## Nol12 – Nucleolar protein 12 in Rattus norvegicus

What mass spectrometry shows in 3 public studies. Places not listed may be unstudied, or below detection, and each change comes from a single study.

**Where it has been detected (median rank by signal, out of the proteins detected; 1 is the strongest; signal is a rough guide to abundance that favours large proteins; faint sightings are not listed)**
- heart primordium — rank 3900 of 7200 (1 study)
- INS-1E cells — rank 5000 of 10000 (1 study)
- primitive heart tube — rank 4500 of 7100 (1 study)

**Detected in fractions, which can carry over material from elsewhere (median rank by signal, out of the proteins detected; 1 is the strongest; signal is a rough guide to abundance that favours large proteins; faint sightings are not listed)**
- INS-1E cells, nucleus — rank 1100 of 9300 (1 study)

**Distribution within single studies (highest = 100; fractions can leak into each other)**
- fractions of INS-1E cells: nucleus 100, whole 7, membranes 5

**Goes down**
- 3 days of differentiation vs undifferentiated myoblasts — membrane-enriched fraction of rat L6 myoblast cell line differentiated into myotubes — 1.5x (n=3)

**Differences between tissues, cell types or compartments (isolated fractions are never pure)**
- nucleus vs total lysate — Rattus norvegicus INS-1E cells — 14x higher (n=3)